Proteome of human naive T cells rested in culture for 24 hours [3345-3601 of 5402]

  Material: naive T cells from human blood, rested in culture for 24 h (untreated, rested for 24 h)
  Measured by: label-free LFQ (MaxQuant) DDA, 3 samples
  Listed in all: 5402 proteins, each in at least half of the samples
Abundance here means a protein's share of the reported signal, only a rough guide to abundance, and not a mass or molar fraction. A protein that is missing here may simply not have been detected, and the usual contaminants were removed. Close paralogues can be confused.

  SMG8	12 ppm
  TXNDC5	12 ppm
  POLE3	12 ppm
  CCZ1/CCZ1B	12 ppm
  UHRF2	12 ppm
  HLA-E	12 ppm
  TARS2	12 ppm
  CEP120	12 ppm
  EIF4E2	12 ppm
  RSRC2	12 ppm
  CNOT10	12 ppm
  ACTR5	12 ppm
  POLR2K	12 ppm
  GPX7	12 ppm
  SCRIB	12 ppm
  ZFX	12 ppm
  PAPSS1	12 ppm
  TNFAIP3	12 ppm
  RBL2	12 ppm
  FAM91A1	12 ppm
  WDR26	12 ppm
  NFATC2IP	12 ppm
  BORCS7	12 ppm
  INPP5K	12 ppm
  DHODH	12 ppm
  PITPNM2	12 ppm
  RABGAP1L	12 ppm
  RRAS	12 ppm
  UPF3B	12 ppm
  IGHV3-7/IGHV3-21/IGHV3-48/…	12 ppm, found in 2 of 3
  PHF14	12 ppm
  ZFP91	12 ppm
  IMP4	12 ppm, found in 2 of 3
  GTF3C2	12 ppm
  MRPL28	12 ppm
  MT-ND5	12 ppm
  RPS6KA4	11 ppm
  SENP7	11 ppm
  MRPL24	11 ppm, found in 2 of 3
  TBC1D9B	11 ppm
  SIGIRR	11 ppm
  NFKBIB	11 ppm
  FHIP2A	11 ppm
  COMMD4	11 ppm
  ERMP1	11 ppm, found in 2 of 3
  JCHAIN	11 ppm, found in 2 of 3
  MPDU1	11 ppm
  WDFY1	11 ppm
  VPS45	11 ppm
  KCMF1	11 ppm, found in 2 of 3
  AUH	11 ppm
  TOLLIP	11 ppm
  FLAD1	11 ppm
  AGPS	11 ppm
  EMC1	11 ppm
  DNAJC5	11 ppm
  URM1	11 ppm
  TTC3	11 ppm
  COMMD7	11 ppm
  AKR1C3/AKR1C1	11 ppm
  DERPC	11 ppm
  PARP12	11 ppm
  COPS7A	11 ppm
  CDC16	11 ppm
  MIPEP	11 ppm
  CHRAC1	11 ppm
  HDAC6	11 ppm
  MRPL43	11 ppm, found in 2 of 3
  SOAT1	11 ppm
  HMGN5	11 ppm
  ATF4	11 ppm, found in 2 of 3
  PCID2	11 ppm
  PNISR	11 ppm
  SP140	11 ppm
  GGA1	11 ppm
  YTHDC2	11 ppm, found in 2 of 3
  PIGS	11 ppm
  VPS33B	11 ppm
  PRXL2B	11 ppm
  INTS8	11 ppm
  PRKCD	11 ppm
  SLAIN2	11 ppm
  RCN2	11 ppm
  AKAP17A	11 ppm, found in 2 of 3
  CRTC2	11 ppm
  SRCAP	11 ppm
  GIGYF2	11 ppm
  NKTR	11 ppm
  RAMAC	11 ppm
  WAC	11 ppm
  PLCD1	11 ppm
  RPUSD2	11 ppm
  DDX55	11 ppm
  NFIC	11 ppm
  MTIF2	11 ppm
  SSR3	11 ppm
  EIF2B2	11 ppm, found in 2 of 3
  ACAD10	11 ppm
  ORC4	11 ppm
  MLKL	11 ppm
  LRRC57	11 ppm
  ADI1	11 ppm
  SP4	11 ppm
  KDM3A	11 ppm
  RHOH	11 ppm
  IFT25	11 ppm
  MMAB	11 ppm
  SS18	11 ppm
  ZPR1	11 ppm
  GID8	11 ppm
  CTPS2	11 ppm
  APOBEC3G	11 ppm
  GOLGB1	11 ppm
  CASP4	11 ppm
  APAF1	11 ppm
  FIBP	11 ppm
  POLR3B	11 ppm
  MRPL14	11 ppm
  PANK2	11 ppm
  ORC5	11 ppm
  PRKRIP1	11 ppm
  SUZ12	11 ppm
  RGS19	11 ppm, found in 2 of 3
  SIRT3	11 ppm
  LYRM7	11 ppm
  AFG2B	11 ppm
  RBM19	11 ppm
  SYNJ2BP	11 ppm
  AKT2	11 ppm
  RFLNB	11 ppm
  MIEN1	11 ppm
  TM9SF2	11 ppm
  MAGT1	11 ppm, found in 2 of 3
  PYHIN1	10 ppm
  MRPL39	10 ppm
  GTF3C5	10 ppm
  TRIM4	10 ppm
  CCDC134	10 ppm
  PITPNC1	10 ppm
  MRPL16	10 ppm, found in 2 of 3
  MRPL9	10 ppm
  TCEA3	10 ppm
  ATF7IP	10 ppm
  HUS1	10 ppm
  PHAX	10 ppm
  SPEN	10 ppm, found in 2 of 3
  PHF8	10 ppm
  PLEKHA2	10 ppm
  SERPINA10	10 ppm, found in 2 of 3
  FGG	10 ppm
  MRPS25	10 ppm
  LCLAT1	10 ppm
  ARB2A	10 ppm
  POTEE/POTEI	10 ppm
  PUM2	10 ppm
  NTMT1	10 ppm
  CASP2	10 ppm
  CASP3	10 ppm
  STRN4	10 ppm
  CCDC97	10 ppm
  VPS25	10 ppm
  OTULINL	10 ppm
  ABRAXAS1	10 ppm
  AAMP	10 ppm
  SCCPDH	10 ppm
  LRCH1	10 ppm
  NCK2	10 ppm
  TRAPPC8	10 ppm
  ITK	10 ppm
  ZMYM3	10 ppm
  SETD3	10 ppm
  TBC1D23	10 ppm
  NMRAL1	10 ppm
  BLM	10 ppm, found in 2 of 3
  KIAA1143	10 ppm
  TPM2	10 ppm
  TRABD	10 ppm
  INPP5B	10 ppm
  MTMR12	10 ppm
  MECR	10 ppm
  TMEM209	10 ppm
  ABCB7	10 ppm, found in 2 of 3
  ATP6V1D	10 ppm
  PPIP5K2	10 ppm
  INF2	10 ppm
  IRF2	10 ppm
  PITPNM1	9.9 ppm
  ELF2	9.9 ppm
  APOO	9.9 ppm
  RPTOR	9.9 ppm
  TRAPPC5	9.9 ppm
  SMAP1	9.9 ppm
  PTDSS1	9.9 ppm, found in 2 of 3
  PPP2R5E	9.9 ppm
  ECHDC2	9.9 ppm
  FBXO7	9.9 ppm
  GGA3	9.8 ppm
  SENP3	9.8 ppm
  CERT1	9.8 ppm
  MED15	9.8 ppm
  COX20	9.8 ppm
  QTRT1	9.8 ppm
  UBR7	9.8 ppm
  GSKIP	9.7 ppm
  PRKAB1	9.7 ppm
  OXR1	9.7 ppm
  RP2	9.7 ppm
  ZBTB7A	9.7 ppm
  TRAPPC2L	9.7 ppm
  PLEKHO2	9.7 ppm
  GTF2A1	9.7 ppm
  MLST8	9.7 ppm
  PHF11	9.7 ppm
  SPOUT1	9.7 ppm
  MRPS6	9.7 ppm
  ZNF800	9.7 ppm, found in 2 of 3
  SNAP29	9.6 ppm
  N4BP1	9.6 ppm
  FMR1	9.6 ppm, found in 2 of 3
  CD46	9.6 ppm
  VPS53	9.6 ppm
  POLR3E	9.6 ppm
  UQCC2	9.6 ppm
  EZH1	9.6 ppm
  IGHMBP2	9.6 ppm
  LYRM4	9.5 ppm
  ADARB1	9.5 ppm
  RIDA	9.5 ppm
  TRIM26	9.5 ppm
  TGFBRAP1	9.5 ppm
  ALG5	9.5 ppm
  ACOX3	9.5 ppm
  PIP4P1	9.5 ppm
  EEIG1	9.5 ppm
  EFR3A	9.4 ppm
  TXNIP	9.4 ppm
  SUGP2	9.4 ppm
  AARSD1	9.4 ppm
  PGGHG	9.4 ppm
  CA5B	9.4 ppm
  PTPN2	9.4 ppm
  NUDCD3	9.4 ppm
  CHUK	9.3 ppm
  EIF4E3	9.3 ppm
  NSL1	9.3 ppm
  MRPL18	9.3 ppm
  JMJD7	9.3 ppm
  GHDC	9.3 ppm
  BCL10	9.3 ppm
  CXCR4	9.3 ppm
  RBM7	9.3 ppm
  PHKG2	9.3 ppm
  PPAN	9.3 ppm
  SEC63	9.3 ppm
  ARL2	9.3 ppm
  SLAIN1	9.3 ppm
  TRMT1	9.2 ppm